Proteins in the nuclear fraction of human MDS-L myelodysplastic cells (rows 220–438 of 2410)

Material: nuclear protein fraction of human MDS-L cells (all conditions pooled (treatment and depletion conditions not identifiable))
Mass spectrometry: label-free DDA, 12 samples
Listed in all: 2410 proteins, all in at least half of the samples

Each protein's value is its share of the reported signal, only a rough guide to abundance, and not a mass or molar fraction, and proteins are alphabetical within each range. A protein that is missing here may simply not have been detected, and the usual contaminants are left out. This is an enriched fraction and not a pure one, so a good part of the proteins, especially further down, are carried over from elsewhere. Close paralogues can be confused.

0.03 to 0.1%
ABHD10 (Palmitoyl-protein thioesterase ABHD10, mitochondrial) — annotated in: mitochondrion
ABI1 (Abl interactor 1) — annotated in: cytoplasm and nucleus
ABRACL (Costars family protein ABRACL)
ACAA2 (3-ketoacyl-CoA thiolase, mitochondrial) — annotated in: mitochondrion
ACAT2 (Acetyl-CoA acetyltransferase, cytosolic) — annotated in: cytoplasm and cytosol
ACIN1 (Apoptotic chromatin condensation inducer in the nucleus) — annotated in: nucleus and nucleoplasm
AK4 (Adenylate kinase 4, mitochondrial) — annotated in: mitochondrion
AP1M1 (AP-1 complex subunit mu-1) — annotated in: Golgi and cytoplasmic vesicle
APMAP (Adipocyte plasma membrane-associated protein) — annotated in: membrane
ARF1 (ADP-ribosylation factor 1) — annotated in: Golgi and synapse
ATP1A1 (Sodium/potassium-transporting ATPase subunit alpha-1) — annotated in: cell membrane and basolateral cell membrane
ATP5IF1 (ATPase inhibitor, mitochondrial) — annotated in: mitochondrion
BUB3 (Mitotic checkpoint protein BUB3) — annotated in: nucleus and chromosome
CACYBP (Calcyclin-binding protein) — annotated in: nucleus and cytoplasm
CALM3/CALM2/CALM1 (Calmodulin-3) — annotated in: cytoplasm and cytoskeleton
CALU (Calumenin) — annotated in: endoplasmic reticulum and Golgi
CCT8 (T-complex protein 1 subunit theta) — annotated in: cytoplasm and cytoskeleton
CD33 (Myeloid cell surface antigen CD33) — annotated in: cell membrane and peroxisome
CEBPZ (CCAAT/enhancer-binding protein zeta) — annotated in: nucleus
CERS2 (Ceramide synthase 2) — annotated in: endoplasmic reticulum
CHD4 (Chromodomain-helicase-DNA-binding protein 4) — annotated in: nucleus and cytoplasm
CHORDC1 (Cysteine and histidine-rich domain-containing protein 1)
CLIC1 (Chloride intracellular channel protein 1) — annotated in: nucleus and cytoplasm
CLINT1 (Clathrin interactor 1) — annotated in: cytoplasm and perinuclear region
CMPK2 (UMP-CMP kinase 2, mitochondrial) — annotated in: mitochondrion
COPB1 (Coatomer subunit beta) — annotated in: cytoplasm and Golgi
COPS6 (COP9 signalosome complex subunit 6) — annotated in: nucleus and cytoplasm
CSE1L (Exportin-2) — annotated in: cytoplasm and nucleus
CSNK2A1/CSNK2A3 (Casein kinase II subunit alpha) — annotated in: nucleus
CYB5R3 (NADH-cytochrome b5 reductase 3) — annotated in: endoplasmic reticulum and mitochondrion
DDOST (Dolichyl-diphosphooligosaccharide--protein glycosyltransferase 48 kDa subunit) — annotated in: endoplasmic reticulum
DDX1 (ATP-dependent RNA helicase DDX1) — annotated in: nucleus and cytoplasm
DDX17 (Probable ATP-dependent RNA helicase DDX17) — annotated in: nucleus and nucleolus
DDX23 (Probable ATP-dependent RNA helicase DDX23) — annotated in: nucleus and chromosome
DECR1 (2,4-dienoyl-CoA reductase [(3E)-enoyl-CoA-producing], mitochondrial) — annotated in: mitochondrion
DEK (Protein DEK) — annotated in: nucleus
DHX9 (ATP-dependent RNA helicase A) — annotated in: nucleus and nucleoplasm
DLD (Dihydrolipoyl dehydrogenase, mitochondrial) — annotated in: mitochondrion and nucleus
DLST (Dihydrolipoyllysine-residue succinyltransferase component of 2-oxoglutarate dehydrogenase complex, mitochondrial) — annotated in: mitochondrion and nucleus
DNAJC8 (DnaJ homolog subfamily C member 8) — annotated in: nucleus
DYNC1H1 (Cytoplasmic dynein 1 heavy chain 1) — annotated in: cytoplasm and cytoskeleton
EBP (3-beta-hydroxysteroid-Delta(8),Delta(7)-isomerase) — annotated in: endoplasmic reticulum and nucleus
EIF2S1 (Eukaryotic translation initiation factor 2 subunit 1) — annotated in: cytoplasm and stress granule
EIF3C/EIF3CL (Eukaryotic translation initiation factor 3 subunit C) — annotated in: cytoplasm
EIF3G (Eukaryotic translation initiation factor 3 subunit G) — annotated in: cytoplasm and nucleus
EIF3H (Eukaryotic translation initiation factor 3 subunit H) — annotated in: cytoplasm
EIF4B (Eukaryotic translation initiation factor 4B)
EIF4G1 (Eukaryotic translation initiation factor 4 gamma 1) — annotated in: cytoplasm and nucleus
EIF5 (Eukaryotic translation initiation factor 5) — annotated in: cytoplasm
ENSA (Alpha-endosulfine) — annotated in: cytoplasm
EPRS1 (Bifunctional glutamate/proline--tRNA ligase) — annotated in: cytoplasm and cytosol
EPS15L1 (Epidermal growth factor receptor substrate 15-like 1) — annotated in: cell membrane and nucleus
ESYT1 (Extended synaptotagmin-1) — annotated in: endoplasmic reticulum and cell membrane
FAM162A (Protein FAM162A) — annotated in: mitochondrion
FAM98B (Protein FAM98B) — annotated in: nucleus and cytoplasm
FASN (Fatty acid synthase) — annotated in: cytoplasm and melanosome
FBL (rRNA 2'-O-methyltransferase fibrillarin) — annotated in: nucleus and nucleolus
FDPS (Farnesyl pyrophosphate synthase) — annotated in: cytoplasm
FH (Fumarate hydratase, mitochondrial) — annotated in: mitochondrion and cytoplasm
FKBP5 (Peptidyl-prolyl cis-trans isomerase FKBP5) — annotated in: cytoplasm and nucleus
FSCN1 (Fascin) — annotated in: cytoplasm and cytosol
FUBP1 (Far upstream element-binding protein 1) — annotated in: nucleus
G3BP2 (Ras GTPase-activating protein-binding protein 2) — annotated in: cytoplasm and stress granule
GANAB (Neutral alpha-glucosidase AB) — annotated in: endoplasmic reticulum and Golgi
GATD3 (Glutamine amidotransferase-like class 1 domain-containing protein 3, mitochondrial) — annotated in: mitochondrion
GDI2 (Rab GDP dissociation inhibitor beta) — annotated in: cytoplasm and membrane
GMFG (Glia maturation factor gamma)
GMPS (GMP synthase [glutamine-hydrolyzing]) — annotated in: cytoplasm and cytosol
GSN (Gelsolin) — annotated in: cytoplasm and cytoskeleton
GSTP1 (Glutathione S-transferase P) — annotated in: cytoplasm and mitochondrion
H1-2 (Histone H1.2) — annotated in: nucleus and chromosome
H2AZ2/H2AZ1 (Histone H2A.V) — annotated in: nucleus and chromosome
H3C1 (Histone H3.1) — annotated in: nucleus and chromosome
HADHA (Trifunctional enzyme subunit alpha, mitochondrial) — annotated in: mitochondrion
HADHB (Trifunctional enzyme subunit beta, mitochondrial) — annotated in: mitochondrion and endoplasmic reticulum
HNRNPA0 (Heterogeneous nuclear ribonucleoprotein A0) — annotated in: nucleus
HNRNPF (Heterogeneous nuclear ribonucleoprotein F) — annotated in: nucleus and nucleoplasm
HNRNPH1 (Heterogeneous nuclear ribonucleoprotein H) — annotated in: nucleus and nucleoplasm
HNRNPR (Heterogeneous nuclear ribonucleoprotein R) — annotated in: nucleus and microsome
HNRNPUL1 (Heterogeneous nuclear ribonucleoprotein U-like protein 1) — annotated in: nucleus
HSD17B12 (Very-long-chain 3-oxoacyl-CoA reductase) — annotated in: endoplasmic reticulum
HSP90B1 (Endoplasmin) — annotated in: endoplasmic reticulum and sarcoplasmic reticulum lumen
HSPA1B/HSPA1A (Heat shock 70 kDa protein 1B) — annotated in: cytoplasm and cytoskeleton
HSPA9 (Stress-70 protein, mitochondrial) — annotated in: mitochondrion and nucleus
IDH3A (Isocitrate dehydrogenase [NAD] subunit alpha, mitochondrial) — annotated in: mitochondrion
ILF2 (Interleukin enhancer-binding factor 2) — annotated in: nucleus and nucleolus
IQGAP1 (Ras GTPase-activating-like protein IQGAP1) — annotated in: cell membrane and nucleus
KHSRP (Far upstream element-binding protein 2) — annotated in: nucleus and cytoplasm
KPNB1 (Importin subunit beta-1) — annotated in: cytoplasm and nucleus
LIG1 (DNA ligase 1) — annotated in: nucleus
LMNA (Prelamin-A/C) — annotated in: nucleus and nucleoplasm
LMNB1 (Lamin-B1) — annotated in: nucleus
MATR3 (Matrin-3) — annotated in: nucleus
MBNL1 (Muscleblind-like protein 1) — annotated in: nucleus and cytoplasm
MCM5 (DNA replication licensing factor MCM5) — annotated in: nucleus and chromosome
MCM6 (DNA replication licensing factor MCM6) — annotated in: nucleus and chromosome
MRPS7 (Small ribosomal subunit protein uS7m) — annotated in: mitochondrion
MTDH (Protein LYRIC) — annotated in: endoplasmic reticulum and nucleus
NAP1L1 (Nucleosome assembly protein 1-like 1) — annotated in: nucleus and melanosome
NAPA (Alpha-soluble NSF attachment protein) — annotated in: cell membrane
NARS1 (Asparagine--tRNA ligase, cytoplasmic) — annotated in: cytoplasm
NMT1 (Glycylpeptide N-tetradecanoyltransferase 1) — annotated in: cytoplasm and cytosol
NOC4L (Nucleolar complex protein 4 homolog) — annotated in: nucleus and nucleolus
NUMA1 (Nuclear mitotic apparatus protein 1) — annotated in: nucleus and nucleoplasm
NUP210 (Nuclear pore membrane glycoprotein 210) — annotated in: nucleus and nuclear pore complex
NUP98 (Nuclear pore complex protein Nup98-Nup96) — annotated in: nucleus and nuclear pore complex
P4HB (Protein disulfide-isomerase) — annotated in: endoplasmic reticulum and melanosome
PA2G4 (Proliferation-associated protein 2G4) — annotated in: cytoplasm and nucleus
PABPC4 (Polyadenylate-binding protein 4) — annotated in: cytoplasm
PAFAH1B3 (Platelet-activating factor acetylhydrolase IB subunit alpha1) — annotated in: cytoplasm
PAK2 (Serine/threonine-protein kinase PAK 2) — annotated in: cytoplasm and nucleus
PCBP1 (Poly(rC)-binding protein 1) — annotated in: nucleus and cytoplasm
PCMT1 (Protein-L-isoaspartate(D-aspartate) O-methyltransferase) — annotated in: cytoplasm and cytosol
PGM1 (Phosphoglucomutase-1) — annotated in: cytoplasm
PHB1 (Prohibitin 1) — annotated in: mitochondrion and nucleus
PHGDH (D-3-phosphoglycerate dehydrogenase)
PITPNB (Phosphatidylinositol transfer protein beta isoform) — annotated in: Golgi and endoplasmic reticulum
PLIN3 (Perilipin-3) — annotated in: lipid droplet and endosome membrane
POP1 (Ribonucleases P/MRP protein subunit POP1) — annotated in: nucleus and nucleolus
PPM1G (Protein phosphatase 1G) — annotated in: cytoplasm and membrane
PPP1R18 (Phostensin) — annotated in: cytoplasm and cytoskeleton
PPP2R1A (Serine/threonine-protein phosphatase 2A 65 kDa regulatory subunit A alpha isoform) — annotated in: cytoplasm and nucleus
PPP6R1 (Serine/threonine-protein phosphatase 6 regulatory subunit 1) — annotated in: cytoplasm
PPP6R3 (Serine/threonine-protein phosphatase 6 regulatory subunit 3) — annotated in: cytoplasm and nucleus
PRDX2 (Peroxiredoxin-2) — annotated in: cytoplasm
PRDX5 (Peroxiredoxin-5, mitochondrial) — annotated in: mitochondrion and cytoplasm
PSMA1 (Proteasome subunit alpha type-1) — annotated in: cytoplasm and nucleus
PSMC3 (26S proteasome regulatory subunit 6A) — annotated in: cytoplasm and nucleus
PSMD1 (26S proteasome non-ATPase regulatory subunit 1)
PSMD10 (26S proteasome non-ATPase regulatory subunit 10) — annotated in: cytoplasm and nucleus
PSMD12 (26S proteasome non-ATPase regulatory subunit 12)
PSMD14 (26S proteasome non-ATPase regulatory subunit 14)
PSMD2 (26S proteasome non-ATPase regulatory subunit 2)
PSMD6 (26S proteasome non-ATPase regulatory subunit 6)
PSME1 (Proteasome activator complex subunit 1)
PTPRC (Receptor-type tyrosine-protein phosphatase C) — annotated in: cell membrane and membrane raft
RAB10 (Ras-related protein Rab-10) — annotated in: cytoplasmic vesicle membrane and Golgi
RAB11B (Ras-related protein Rab-11B) — annotated in: recycling endosome membrane and cytoplasmic vesicle
RAD23B (UV excision repair protein RAD23 homolog B) — annotated in: nucleus and cytoplasm
RAN (GTP-binding nuclear protein Ran) — annotated in: nucleus and cytoplasm
RAP1GDS1 (Rap1 GTPase-GDP dissociation stimulator 1) — annotated in: cytoplasm and cytosol
RAVER1 (Ribonucleoprotein PTB-binding 1) — annotated in: nucleus and cytoplasm
RBBP7 (Histone-binding protein RBBP7) — annotated in: nucleus
RBM4 (RNA-binding protein 4) — annotated in: nucleus and nucleolus
RBM8A (RNA-binding protein 8A) — annotated in: nucleus and cytoplasm
RPL17 (Large ribosomal subunit protein uL22) — annotated in: cytoplasm
RPL18 (Large ribosomal subunit protein eL18) — annotated in: cytoplasm and cytosol
RPL26L1/RPL26 (Ribosomal protein uL24-like)
RPL27A (Large ribosomal subunit protein uL15) — annotated in: cytoplasm
RPL3 (Large ribosomal subunit protein uL3) — annotated in: nucleus and nucleolus
RPL5 (Large ribosomal subunit protein uL18) — annotated in: cytoplasm and nucleus
RPL8 (Large ribosomal subunit protein uL2) — annotated in: cytoplasm
RPS14 (Small ribosomal subunit protein uS11) — annotated in: cytoplasm and nucleus
RPS21 (Small ribosomal subunit protein eS21) — annotated in: cytoplasm and cytosol
RPS3A (Small ribosomal subunit protein eS1) — annotated in: cytoplasm and nucleus
RPS6 (Small ribosomal subunit protein eS6) — annotated in: cytoplasm and nucleus
RPS6KA1 (Ribosomal protein S6 kinase alpha-1) — annotated in: nucleus and cytoplasm
RPS7 (Small ribosomal subunit protein eS7) — annotated in: cytoplasm and cytoskeleton
RRBP1 (Ribosome-binding protein 1) — annotated in: endoplasmic reticulum
RUVBL1 (RuvB-like 1) — annotated in: nucleus and nucleoplasm
SAE1 (SUMO-activating enzyme subunit 1) — annotated in: nucleus
SARNP (SAP domain-containing ribonucleoprotein) — annotated in: nucleus
SARS1 (Serine--tRNA ligase, cytoplasmic) — annotated in: cytoplasm and nucleus
SARS2 (Serine--tRNA ligase, mitochondrial) — annotated in: mitochondrion
SEPTIN2 (Septin-2) — annotated in: cytoplasm and cytoskeleton
SEPTIN6 (Septin-6) — annotated in: cytoplasm and cytoskeleton
SERPINH1 (Serpin H1) — annotated in: endoplasmic reticulum
SF3A1 (Splicing factor 3A subunit 1) — annotated in: nucleus
SF3A3 (Splicing factor 3A subunit 3) — annotated in: nucleus
SF3B1 (Splicing factor 3B subunit 1) — annotated in: nucleus
SF3B2 (Splicing factor 3B subunit 2) — annotated in: nucleus
SF3B3 (Splicing factor 3B subunit 3) — annotated in: nucleus
SH3BGRL (Adapter SH3BGRL) — annotated in: cytoplasm and cytosol
SH3BP1 (SH3 domain-binding protein 1) — annotated in: cell projection and cell junction
SLC1A5 (Neutral amino acid transporter B(0)) — annotated in: cell membrane and melanosome
SMAP (Small acidic protein)
SMC3 (Structural maintenance of chromosomes protein 3) — annotated in: nucleus and chromosome
SNRPD1 (Small nuclear ribonucleoprotein Sm D1) — annotated in: cytoplasm and cytosol
SORD (Sorbitol dehydrogenase) — annotated in: mitochondrion and cell projection
SPC24 (Kinetochore protein Spc24) — annotated in: nucleus and chromosome
SPTBN1 (Spectrin beta chain, non-erythrocytic 1) — annotated in: cytoplasm and cytoskeleton
SRRM2 (Serine/arginine repetitive matrix protein 2) — annotated in: nucleus
SRSF2 (Serine/arginine-rich splicing factor 2) — annotated in: nucleus and nucleoplasm
SRSF3 (Serine/arginine-rich splicing factor 3) — annotated in: nucleus and cytoplasm
SRSF7 (Serine/arginine-rich splicing factor 7) — annotated in: nucleus and cytoplasm
STAT3 (Signal transducer and activator of transcription 3) — annotated in: cytoplasm and nucleus
SZRD1 (SUZ RNA-binding domain-containing)
TAF15 (TATA-binding protein-associated factor 2N) — annotated in: nucleus and cytoplasm
TAGLN2 (Transgelin-2)
TAOK3 (Serine/threonine-protein kinase TAO3) — annotated in: cytoplasm and cell membrane
TARS1 (Threonine--tRNA ligase 1, cytoplasmic) — annotated in: cytoplasm
TCEA1 (Transcription elongation factor A protein 1) — annotated in: nucleus
TES (Testin) — annotated in: cytoplasm and cell junction
TFAM (Transcription factor A, mitochondrial) — annotated in: mitochondrion
TIMM44 (Mitochondrial import inner membrane translocase subunit TIM44) — annotated in: mitochondrion
TOMM40 (Mitochondrial import receptor subunit TOM40 homolog) — annotated in: mitochondrion
TOMM70 (Mitochondrial import receptor subunit TOM70) — annotated in: mitochondrion
TOP1 (DNA topoisomerase 1) — annotated in: nucleus and nucleolus
TPD52L2 (Tumor protein D54)
TPR (Nucleoprotein TPR) — annotated in: nucleus and nuclear pore complex
U2SURP (U2 snRNP-associated SURP motif-containing protein) — annotated in: nucleus
UBA1 (Ubiquitin-like modifier-activating enzyme 1) — annotated in: cytoplasm and mitochondrion
UBA3 (NEDD8-activating enzyme E1 catalytic subunit)
UBAP2L (Ubiquitin-associated protein 2-like) — annotated in: nucleus and chromosome
UBE2L3 (Ubiquitin-conjugating enzyme E2 L3) — annotated in: nucleus and cytoplasm
UBTF (Nucleolar transcription factor 1) — annotated in: nucleus and nucleolus
UPF1 (Regulator of nonsense transcripts 1) — annotated in: cytoplasm and p-body
UROD (Uroporphyrinogen decarboxylase) — annotated in: cytoplasm and cytosol
VAPA (Vesicle-associated membrane protein-associated protein A) — annotated in: endoplasmic reticulum and cell membrane
VDAC1 (Non-selective voltage-gated ion channel VDAC1) — annotated in: mitochondrion and cell membrane
VPS35 (Vacuolar protein sorting-associated protein 35) — annotated in: cytoplasm and membrane
WAS (Actin nucleation-promoting factor WAS) — annotated in: cytoplasm and cytoskeleton
WDR43 (WD repeat-containing protein 43) — annotated in: nucleus and nucleolus
XPO1 (Exportin-1) — annotated in: cytoplasm and nucleus
XRCC1 (DNA repair protein XRCC1) — annotated in: nucleus and chromosome
XRN2 (5'-3' exoribonuclease 2) — annotated in: nucleus and nucleolus
YARS1 (Tyrosine--tRNA ligase, cytoplasmic) — annotated in: cytoplasm and nucleus
YTHDF2 (YTH domain-containing family protein 2) — annotated in: cytoplasm and cytosol
ZC3H4 (Zinc finger CCCH domain-containing protein 4) — annotated in: chromosome